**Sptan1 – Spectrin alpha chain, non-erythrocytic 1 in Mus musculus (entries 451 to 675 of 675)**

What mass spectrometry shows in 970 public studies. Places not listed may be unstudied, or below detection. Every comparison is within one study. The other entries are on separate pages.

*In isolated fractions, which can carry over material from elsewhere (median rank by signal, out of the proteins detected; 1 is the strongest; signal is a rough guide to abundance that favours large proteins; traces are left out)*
heart, membranes | #160 of 3800 (2 studies, 47 to 270)
Melan-a cells, culture medium | #76 of 850 (1 study)
liver, nuclear extract | #210 of 6500 (1 study)
macrophages, ribosomes | #100 of 1400 (1 study)
primary neurons, culture medium | #58 of 470 (1 study)
forebrain excitatory neurons, nucleus | #120 of 2100 (1 study)
brain and spinal cord, myelin | #180 of 4400 (1 study)
kidney, decellularized extracellular matrix | #29 of 110 (1 study)
embryonic stem cells, acid-extracted histones | #76 of 720 (2 studies, 44 to 110)
Tm1 cells, culture medium | #90 of 940 (1 study)
Renca cells, extracellular vesicles | #86 of 840 (1 study)
brain, myelin | #86 of 840 (4 studies, 5 to 150)
small intestinal epithelial cells, membranes | #240 of 6400 (1 study)
embryonic stem cells, cytosol | #170 of 3300 (1 study)
brain, ribosomes | #56 of 340 (1 study)
embryonic fibroblasts, cytoplasm | #140 of 2000 (1 study)
brown adipose tissue, mitochondria | #110 of 1200 (5 studies, 15 to 260)
primary hepatocytes, insoluble fraction | #150 of 2200 (1 study)
liver, decellularized extracellular matrix | #40 of 140 (1 study)
hippocampus, soluble fraction | #130 of 1500 (1 study)
dermal fibroblasts, culture medium | #120 of 1200 (2 studies, 70 to 170)
striatum, extracellular vesicles | #100 of 790 (1 study)
3T3-J2 fibroblasts, culture medium | #120 of 1100 (1 study)
C2C12 cells, nucleus | #290 of 5800 (1 study)
retina, membranes | #260 of 4200 (1 study)
brain, extracellular vesicles | #190 of 2100 (3 studies, 160 to 790)
adipocytes, extracellular vesicles | #180 of 1800 (1 study)
brain, pericentric heterochromatin | #220 of 2800 (1 study)
dental epithelium, cytoplasm | #120 of 790 (1 study)
T-cell blasts, T-cell immunological synaptosomes | #250 of 3300 (1 study)
triceps brachii muscle, myofibrillar fraction | #95 of 460 (1 study)
reprogrammed hepatocytes, culture medium | #180 of 1700 (1 study)
kidney tubular epithelial cells, mitochondria | #170 of 1400 (1 study)
T cells, extracellular vesicles | #120 of 620 (1 study)
neocortex, 80S ribosomes | #220 of 2200 (1 study)
bone marrow c-Kit+ cells, culture medium | #160 of 1000 (1 study)
embryonic stem cells, mitotic chromosomes | #290 of 3100 (1 study)
liver, extracellular matrix | #280 of 2800 (1 study)
iKras PDAC cells, OOPS organic phase | #270 of 2600 (1 study)
embryonic fibroblasts, culture medium | #250 of 2300 (2 studies, 190 to 320)
neocortex, polysomes | #240 of 2000 (1 study)
brown adipocytes, mitochondria | #310 of 3200 (1 study)
hepatocytes, culture medium | #200 of 1400 (1 study)
4T1 cells, microvesicles | #120 of 460 (1 study)
liver, cytoplasm | #480 of 6600 (1 study)
bone marrow neutrophils, neutrophil extracellular traps | #410 of 4600 (1 study)
TKE2 cells, extracellular vesicles | #210 of 1200 (1 study)
T-cell blasts, exosomes | #350 of 3100 (1 study)
hepatic stellate cells, membranes | #400 of 3900 (1 study)
GT1-7 cells, mitochondria | #390 of 3400 (1 study)
small intestinal epithelial cells, cytosol | #480 of 4900 (1 study)
cancer-associated fibroblasts, culture medium | #420 of 3400 (1 study)
iKras PDAC cells, RNA-bound proteins (OOPS interface) | #340 of 2200 (1 study)
bone marrow neutrophils, neutrophil extracellular traps (Mus musculus with SFTS virus) | #480 of 4200 (1 study)
skeletal muscle, myofibrillar fraction | #250 of 1100 (1 study)
heart, mitochondria | #340 of 2000 (3 studies, 76 to 630)
pancreas, extracellular matrix-enriched fraction | #270 of 1200 (1 study)
C2C12 cells, cytoplasm | #640 of 6900 (1 study)
liver, mitochondria | #320 of 1700 (4 studies, 52 to 490)
embryonic stem cells, chromatin | #540 of 4200 (3 studies, 490 to 1900)
stem cells, chromatin | #550 of 4300 (1 study)
mesothelial cells, membranes | #670 of 6000 (1 study)
kidney, mitochondria | #350 of 1600 (1 study)
skeletal muscle, cytosol | #350 of 1500 (1 study)
striatum, synaptic mitochondria | #290 of 1000 (1 study)
MC3T3-E1 cells, matrix vesicles | #370 of 1600 (1 study)
cytotoxic T cells, extracellular vesicles | #370 of 1500 (1 study)
liver, membranes | #570 of 3500 (1 study)
skeletal muscle, insoluble fraction | #410 of 1800 (1 study)
mesothelial cells, cytosol | #640 of 4200 (1 study)
bone marrow, membranes | #920 of 8500 (1 study)
GT1-7 cells, light organelle pellet | #600 of 3500 (1 study)
hepatic stellate cells, cytosol | #580 of 3100 (1 study)
liver, extracellular vesicles | #390 of 1400 (1 study)
testis, 80S ribosomes | #400 of 1400 (1 study)
induced regulatory T cells, cell surface | #540 of 2400 (1 study)
bone marrow, cytoplasm | #950 of 7300 (1 study)
liver, nucleus | #600 of 2800 (1 study)
dental epithelium, nucleus | #560 of 2000 (1 study)
hippocampus, P2 membrane fraction | #730 of 2900 (1 study)
MH-S cells, extracellular vesicles | #970 of 4300 (1 study)
E0771 LM2 cells, plasma membrane | #980 of 3300 (1 study)

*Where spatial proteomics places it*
actin-binding proteins | cortical neurons

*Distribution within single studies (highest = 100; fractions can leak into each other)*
blastocyst 100, morula 50, 8-cell embryo 10, 2-cell embryo 4, down to 1-cell embryo 1
brain 100, kidney 40, liver 23
lung 100, kidney 19, thymus 15, spleen 12
blastocyst 100, morula 68, 8-cell embryo 58, 4-cell embryo 46, down to MII oocytes 28
brain nucleus 100, brain pericentric heterochromatin 30, liver nucleus 13, liver pericentric heterochromatin 4
tendon 100, muscle-tendon junction 40, skeletal muscle 35
microglia 100, cultured microglia 95, BV-2 cells 1
brain 100, kidney 42, liver 25
brain 100, kidney 69, heart 53, lung 49, down to bone marrow 9
sciatic nerve 100, dorsal spinal cord 66, dorsal root ganglion 49, paw skin 32
fractions of neural stem cells: nucleus 100, cytosol 49, whole 48
fractions of 4T1 cells: large extracellular vesicles 100, 2800 g pellet 92, blebbisomes 74, motile vesicles 52, down to small extracellular vesicles 10

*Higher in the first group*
adipocyte-derived extracellular vesicles from epididymal white adipose tissue of male C57BL/6J mice, isolated by size-exclusion chromatography; obese vs lean mice, SEC-isolated AdEVs: 2.8-fold (n=4)
blastocysts from C57BL/6J female x PWK/PhJ male mice, cultured in vitro from 8-cell embryos vs full-grown oocytes of C57BL/6J female mice; blastocyst vs full-grown oocyte: 3.5-fold (n=2)
brain of C57BL/6J mice; 4 weeks vs 1 week of age: 2.1-fold (n=9)
interscapular brown adipose tissue of mice; high-fat diet vs normal chow diet: 1.3-fold (n=4)
EpCAM+ colonic epithelial cells sorted from distal colon of C57BL/6 mice; wild-type C. rodentium-attached cells (6 dpi) vs uninfected: 1.5-fold (n=3)
EpCAM+ colonic epithelial cells sorted from distal colon of C57BL/6 mice; CRM12 C. rodentium-attached cells (6 dpi) vs uninfected: 1.4-fold (n=3)
EpCAM+ colonic epithelial cells sorted from distal colon of C57BL/6 mice; C. rodentium-attached vs non-attached cells, wild-type infection at 6 dpi: 1.5-fold (n=3)
EpCAM+ colonic epithelial cells sorted from distal colon of C57BL/6 mice; C. rodentium-attached vs non-attached cells, CRM12 infection at 6 dpi: 1.4-fold (n=3)
immortalized bone-marrow-derived macrophages from mice; extracellular lipid IVa vs extracellular Kdo2-lipid A (1 ng/mL, 24 h): 1.6-fold (n=3)
kidney of C57BL/6J mice; 4 weeks vs 1 week of age: 1.5-fold (n=10)
liver of adult C57BL/6 mice; NRF1 knockout vs control: 2-fold (n=12)
mouse MH22a hepatoma cells; tirapazamine-resistant subline (kept in 5 µM tirapazamine) vs parental line: 1.5-fold (n=3)
oocyte-like cells (mini-oocytes) induced in culture from mouse embryonic stem cells vs fully grown oocytes collected from ovaries of mice; 8F mini-oocytes (day 21) vs in vivo fully grown oocytes: 1.7-fold (n=3)
mouse oocytes and pre-implantation embryos, zona pellucida removed; morula vs 8-cell embryo: 4.7-fold (n=2)
primary myoblasts isolated from mouse gastrocnemius muscle and expanded in culture; ERK inhibitor (24 h) vs DMSO: 2.9-fold (n=3)
RAW264.7-Dox-Cas9 mouse macrophage cells with Cas9 induced by doxycycline; Psmb7 knockout vs ROSA control knockout, untreated: 5.1-fold (n=3)
RAW264.7-Dox-Cas9 mouse macrophage cells with Cas9 induced by doxycycline; Psmb7 knockout vs ROSA control knockout, both stimulated with LPS: 5.5-fold (n=3)
sorted male germ cells from mouse testis; round spermatids vs late diplotene spermatocytes: 5.7-fold (n=3)
testis of 11-month-old male mice; human aromatase overexpression (AROM+) vs wild type: 2.3-fold (n=3)

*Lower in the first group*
primary B cells from mouse lymph nodes, activated in culture; LPS + IL-4 stimulation vs naive: 2.4-fold (n=3)
primary B cells from mouse lymph nodes; activated vs naive: 2-fold (n=3)
CD19+ B cells sorted from lymph nodes of adult C57BL/6 mice; LPS and IL-4 (24 h) vs naive: 2.1-fold (n=3)
B cells purified from lymph nodes of adult C57BL/6 mice; anti-CD40 + IL-4 (40 h) vs naive: 2.7-fold (n=3)
B cells purified from lymph nodes of adult C57BL/6 mice; anti-IgM (40 h) vs naive: 2.4-fold (n=3)
B cells purified from lymph nodes of adult C57BL/6 mice; anti-IgM + anti-CD40 (40 h) vs naive: 2.8-fold (n=3)
B cells purified from lymph nodes of adult C57BL/6 mice; anti-IgM + anti-CD40 + IL-4 (40 h) vs naive: 2.8-fold (n=3)
B cells purified from lymph nodes of adult C57BL/6 mice; anti-IgM + IL-4 (40 h) vs naive: 3-fold (n=3)
conditioned medium (secretome) of cultured wild-type mouse bone marrow-derived macrophages; M1 polarisation vs M0, wild-type macrophages: 1.7-fold (n=4)
bronchoalveolar lavage fluid of mice; LPS (48 h) vs unchallenged, wild type mice: 3.9-fold
bronchoalveolar lavage fluid of mice; LPS (48 h) vs unchallenged, mannose receptor knockout mice: 3.8-fold
crude mitochondrial fraction from brown adipose tissue of adult mice; cold (6 °C) for 24 h vs thermoneutrality (30 °C): 1.5-fold (n=3)
crude mitochondrial fraction from brown adipose tissue of adult mice; cold (6 °C) for 3 days vs thermoneutrality (30 °C): 1.6-fold (n=3)
naive CD4 T cells sorted from lymph nodes of mice; 24 h anti-CD3/CD28 activation vs resting, wild type: 1.8-fold (n=3)
primary CD4+ T cells from mice transduced with an empty vector; CD3/CD28 activation for 24 h vs non-stimulated, empty vector: 1.9-fold (n=4)
primary CD4+ T cells from mice transduced with an empty vector; CD3/CD28 activation for 48 h vs non-stimulated, empty vector: 2.4-fold (n=4)
CD8+ T cells from wild-type mice; CD3/CD28 stimulation for 48 h vs not stimulated, Foxk1 knockout: 2.7-fold (n=4)
cultured mouse cells with mutant ZNG1 vs cultured mouse cells with wild-type ZNG1; ZNG1 mutant vs wild type, both with Beng50: 1.7-fold (n=4)
mouse embryonic fibroblasts and early iPSC colonies during reprogramming with Yamanaka factors; day 3 vs day 0 of reprogramming, wild-type: 1.7-fold (n=3)
mouse embryonic fibroblasts and early iPSC colonies during reprogramming with Yamanaka factors; day 3 vs day 0 of reprogramming, CYLD-deficient: 2-fold (n=3)
conditioned Opti-MEM medium (secretome) of doxycycline-induced Cas9 mouse embryonic fibroblasts; Dmxl1 and Dmxl2 double knockout vs control sgRNA: 2.2-fold (n=5)
epiblast-like cells differentiated for 48 h from mouse J1 embryonic stem cells vs naive mouse J1 embryonic stem cells cultured in 2i/LIF; epiblast-like cells (48 h differentiation) vs naive embryonic stem cells, both wild type: 1.7-fold (n=3)
epididymal visceral white adipose tissue of mice; 8 weeks high-fat diet vs 8 weeks regular chow: 1.8-fold (n=5)
epididymal visceral white adipose tissue of mice; 4 weeks high-fat diet then 4 weeks chow vs 8 weeks regular chow: 2.7-fold (n=5)
cranial motor neurons induced from mouse embryonic stem cells; cyclopiazonic acid (36 h) vs untreated: 1.5-fold (n=2)
medium conditioned for 24 h by gonadal white adipose tissue adipocytes from high-fat-diet-fed mice; medium from Atg7 knockout adipocytes vs medium from wild type adipocytes, both on high-fat diet: 2.7-fold (n=4)
ultrapure mitochondria isolated from hearts of 17-week-old mice; Ssbp1 knockout vs control: 1.8-fold (n=5)
Percoll-purified mitochondria from hearts of mice; Polrmt knockout vs control: 5.5-fold (n=9)
immortalized bone-marrow-derived macrophages from mice; extracellular Kdo2-lipid A (1 ng/mL, 24 h) vs untreated: 1.6-fold (n=3)
immortalized bone-marrow-derived macrophages from mice; transfected Kdo2-lipid A (1 ng/mL, 24 h) vs untreated: 1.5-fold (n=3)
immortalized bone-marrow-derived macrophages from mice; Pam3CSK4 priming then transfected Kdo2-lipid A vs untreated: 1.8-fold (n=3)
ultrapure mitochondria isolated from liver of adult male C57BL/6N mice on a chow diet; IMT vs vehicle, both on a chow diet: 1.8-fold (n=3)
cultured primary mouse mast cells; IgE, IL-4 and IL-33 vs untreated: 1.6-fold (n=4)
matrix vesicles isolated from extracellular matrix of MC3T3-E1 mouse osteoblast cultures; day 21 vs day 7 of osteogenic differentiation: 1.8-fold (n=3)
MutuDC dendritic cell line from mouse; CpG vs mock: 1.7-fold (n=3)
naive CD4+ T cells purified from spleens of mice; 24 h activation with anti-CD3/CD28 vs resting, young mice: 2.3-fold (n=3)
mouse NIH-3T3 fibroblasts; valinomycin vs vehicle: 2-fold (n=3)
fully grown oocytes of adult mice; metaphase I vs germinal vesicle stage: 6.1-fold (n=2)
primary hepatocytes isolated from liver of adult male C57BL/6NTac mice and 2D-cultured vs liver of adult male C57BL/6NTac mice; 24 h 2D culture of primary hepatocytes vs whole liver: 2.3-fold (n=8)
sorted male germ cells from mouse testis; zygotene vs leptotene spermatocytes: 1.5-fold (n=3)
in vitro-expanded IL-17-producing γδ T cells from mouse lymph nodes; IL-1β and IL-23 (psoriatic) vs IL-7 alone (homeostatic): 1.6-fold (n=12)

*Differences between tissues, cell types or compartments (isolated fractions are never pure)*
extracellular vesicles from mouse 4T1 breast cancer cells; MoVes vs small EVs: 5.3-fold higher (n=3)
extracellular vesicles from mouse 4T1 breast cancer cells; MoVes vs large EVs: 2.2-fold lower (n=3)
Mus musculus brain; MDVs vs parental mitochondria, PINK1 wild-type: 33-fold lower (n=3)
Mus musculus brain; MDVs vs parental mitochondria, PINK1 knockout: 29-fold lower (n=3)
Mus musculus; brain capillary fraction vs whole brain lysate: 1.7-fold lower (n=4)
Mus musculus synaptic membranes; cerebellum vs hippocampus, males: 1.5-fold lower (n=4)
Mus musculus; GFP-positive interneurons vs GFP-negative cells, both sham: 5-fold lower (n=6)
Mus musculus; cTECs vs mTECs: 1.6-fold higher (n=3)
fractions of E14 mouse embryonic stem cells; nuclear extract vs cytosolic fraction: 4.9-fold higher (n=2)
Mus musculus; kidney vs brain: 2.5-fold lower (n=2)
Mus musculus; kidney vs brain: 2.4-fold lower (n=2)
Mus musculus nuclear extract; kidney vs liver, ZT4: 2-fold higher (n=3)
Mus musculus nuclear extract; kidney vs liver, ZT7: 2.4-fold higher (n=3)
Mus musculus; abscess vs cortex, 4 days post infection: 2-fold lower (n=3)
Mus musculus; liver vs brain: 4.4-fold lower (n=2)
Mus musculus; liver vs brain: 4-fold lower (n=2)
Mus musculus; lung vs kidney: 4.6-fold higher (n=3)
Mus musculus nuclear extract; lung vs liver, ZT7: 2.7-fold higher (n=3)
Mus musculus nuclear extract; lung vs liver, ZT10: 5.7-fold higher (n=3)
mouse neural stem cells; nucleus vs whole cell input: 2.1-fold higher (n=4)
mouse neural stem cells; nucleus vs cytosol: 2-fold higher (n=4)
Mus musculus; preCFU-E vs preMegE, both wild type: 4.8-fold lower (n=3)
heart tissue of mice; right atrium vs right ventricle: 1.7-fold higher (n=3)
myosin-heavy-chain-immunolabeled, laser-microdissected skeletal muscle fibers from soleus and tibialis anterior of wild-type mice; type IIb vs type I fibers: 6.9-fold lower (n=15)
Mus musculus; epithelial cell-enriched fraction vs whole jejunum tissue: 1.6-fold higher (n=9)
Mus musculus T-cell blasts; TIS vs parental cell lysate: 1.5-fold higher (n=3)
Mus musculus T-cell blasts; exosomes vs parental cell lysate: 1.6-fold higher (n=3)
Mus musculus T-cell blasts; TIS vs parental cell lysate: 2.9-fold higher (n=3)
Mus musculus T-cell blasts; CD8+ vs CD4+ T-cell blast lysate: 1.6-fold lower (n=3)
soleus muscle of mice, dissected into parts; tendon vs central muscle: 2.6-fold higher (n=4)
soleus muscle of mice, dissected into parts; tendon vs muscle-tendon junction: 2.2-fold higher (n=4)

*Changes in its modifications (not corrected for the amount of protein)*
S1029 phosphorylation (P16546): mouse Ba/F3 pro-B cells expressing JAK2; JAK2 V617F vs wild-type JAK2, both untreated: 2-fold lower (n=4)
S1029 phosphorylation (P16546): mouse Ba/F3 pro-B cells expressing JAK2; EPO vs untreated, wild-type JAK2: 2.5-fold lower (n=4)
S1029 phosphorylation (P16546): mouse Ba/F3 pro-B cells expressing JAK2; ruxolitinib and EPO vs EPO alone, wild-type JAK2: 1.7-fold higher (n=4)
S1029 phosphorylation (P16546): ULK1/ULK2 double knockout mouse embryonic fibroblasts; HBSS starvation (1 h) vs fed DMEM, in ULK1-re-expressing cells: 4.2-fold higher (n=5)
S1029 phosphorylation (P16546): mouse embryonic stem cells (E14TG2a) differentiated towards epiblast-like cells; 5 min of epiblast-like cell induction vs untreated: 6.3-fold lower (n=4)
S1031 phosphorylation (P16546): mouse Ba/F3 pro-B cells expressing JAK2; EPO vs untreated, wild-type JAK2: 2.5-fold lower (n=4)
S1031 phosphorylation (P16546): mouse Ba/F3 pro-B cells expressing JAK2; ruxolitinib and EPO vs EPO alone, wild-type JAK2: 2.1-fold higher (n=4)
S1031 phosphorylation (P16546): mouse Ba/F3 pro-B cells expressing JAK2 V617F; Ybx1 shRNA knockdown vs non-targeting shRNA: 2.4-fold lower (n=4)
S1031 phosphorylation (P16546): ULK1/ULK2 double knockout mouse embryonic fibroblasts; HBSS starvation (1 h) vs fed DMEM, in ULK1-re-expressing cells: 4.9-fold higher (n=5)
S1031 phosphorylation (P16546): mouse embryonic stem cells (E14TG2a) differentiated towards epiblast-like cells; 5 min of epiblast-like cell induction vs untreated: 6.4-fold lower (n=4)
S1031 phosphorylation (P16546): mouse embryonic stem cells (E14TG2a) differentiated towards epiblast-like cells; 30 min of epiblast-like cell induction vs untreated: 6.5-fold lower (n=4)
S1031 phosphorylation (P16546): Erk1-knockout, Erk2-null mouse embryonic stem cells expressing analogue-sensitive Erk2 Q103A and inducible cRAF-ErT2; 4OHT induction of cRAF-ErT2 (2 h) vs non-induced, both with DMSO: 1.4-fold lower (n=3)
S1031 phosphorylation (P16546): cultured hippocampal neurons from mouse embryos (DIV21); high KCl (56 mM, 5 min) vs low KCl (5.6 mM, 5 min): 2.3-fold lower (n=4)
S1031 phosphorylation (P16546): liver of mice; long-acting glucagon analogue vs vehicle, chow diet: 2-fold lower (n=4)
S1031 phosphorylation (P16546): quiescent primary lung fibroblasts from mice, grown to confluence in culture; 32 °C vs 37 °C, both in 350 mOsm/l medium: 1.9-fold lower (n=2)
S1031 phosphorylation (P16546): mouse NIH3T3 cell clones stably expressing human Erk1; day 3 vs day 1 after plating, wild-type Erk1: 3.3-fold lower (n=3)
S1031 phosphorylation (P16546): mouse NMuMG mammary epithelial cells stably expressing the indicated construct; Fgfr2 lacking exon 18 overexpression vs GFP: 1.6-fold lower (n=4)
S1031 phosphorylation (P16546): mouse NMuMG mammary epithelial cells stably expressing the indicated construct; Fgfr2 lacking exon 18 vs full-length Fgfr2: 1.7-fold lower (n=4)
S1041 phosphorylation (P16546): cultured hippocampal neurons from mouse embryos (DIV21); high KCl (56 mM, 5 min) vs low KCl (5.6 mM, 5 min): 1.8-fold higher (n=4)
S1186 phosphorylation (P16546): cultured hippocampal neurons from mouse embryos (DIV21); high KCl (56 mM, 5 min) vs low KCl (5.6 mM, 5 min): 1.8-fold lower (n=4)
S1186 phosphorylation (P16546): hippocampus of adult male C57BL/6N mice; pilocarpine-induced status epilepticus vs mock treatment, both 4 h after, diazepam given to both: 1.9-fold lower (n=4)
S1186+S1190 phosphorylation (P16546): cortex of 4-6 week-old mice; TrkC D240A;D242A knock-in vs wild type: 1.5-fold higher (n=4)
S1190 phosphorylation (P16546): cultured hippocampal neurons from mouse embryos (DIV21); high KCl (56 mM, 5 min) vs low KCl (5.6 mM, 5 min): 2.3-fold lower (n=4)
S1190 phosphorylation (P16546): hippocampus of 4-week-old mice; TrkC D240A;D242A knock-in vs wild type: 1.3-fold higher (n=4)
S1217 phosphorylation (P16546): mouse Ba/F3 cells expressing FLT3-ITD with the insertion in the juxtamembrane domain; quizartinib (24 h) vs untreated: 2.2-fold higher (n=4)
S1217 phosphorylation (P16546): quiescent primary lung fibroblasts from mice, grown to confluence in culture; 450 mOsm/l medium vs 350 mOsm/l control, both at 37 °C: 1.4-fold higher (n=2)
S1217 phosphorylation (P16546): mouse NIH3T3 cell clones stably expressing human Erk1; day 3 vs day 1 after plating, Erk1 R84H: 1.9-fold higher (n=3)
S1217 phosphorylation (P16546): striatum of mice; low dose SKF vs vehicle: 2.3-fold lower (n=4)
S1323 phosphorylation (P16546): ULK1/ULK2 double knockout mouse embryonic fibroblasts; HBSS starvation (1 h) vs fed DMEM, in ULK1-re-expressing cells: 1.8-fold lower (n=5)
S1364 phosphorylation (P16546): ULK1/ULK2 double knockout mouse embryonic fibroblasts; HBSS starvation (1 h) vs fed DMEM, in ULK1-re-expressing cells: 2-fold lower (n=5)
S1364 phosphorylation (P16546): ULK1/ULK2 double knockout mouse embryonic fibroblasts; human ULK1 re-expression vs vector control, both starved in HBSS: 6.8-fold higher (n=5)
S1550 phosphorylation (P16546): ULK1/ULK2 double knockout mouse embryonic fibroblasts; human ULK1 re-expression vs vector control, both starved in HBSS: 2.9-fold higher (n=5)
S999 phosphorylation (P16546): ULK1/ULK2 double knockout mouse embryonic fibroblasts; human ULK1 re-expression vs vector control, both starved in HBSS: 17-fold higher (n=5)
Y1176 phosphotyrosine (P16546): mouse NMuMG mammary epithelial cells stably expressing the indicated construct; Fgfr2 lacking exon 18 vs full-length Fgfr2: quantified only in Fgfr2-FL (n=3)
Y1261 phosphotyrosine (P16546): mouse NMuMG mammary epithelial cells stably expressing the indicated construct; Fgfr2 lacking exon 18 vs full-length Fgfr2: 1.7-fold higher (n=3)
Y1579 phosphotyrosine (P16546): mouse NMuMG mammary epithelial cells stably expressing the indicated construct; Fgfr2 lacking exon 18 vs full-length Fgfr2: quantified only in Fgfr2-dE18 (n=3)
Y2423 phosphotyrosine (P16546): mouse NMuMG mammary epithelial cells stably expressing the indicated construct; Fgfr2 lacking exon 18 vs full-length Fgfr2: quantified only in Fgfr2-FL (n=3)
Y601 phosphotyrosine (P16546): mouse NMuMG mammary epithelial cells stably expressing the indicated construct; Fgfr2 lacking exon 18 vs full-length Fgfr2: 1.7-fold higher (n=3)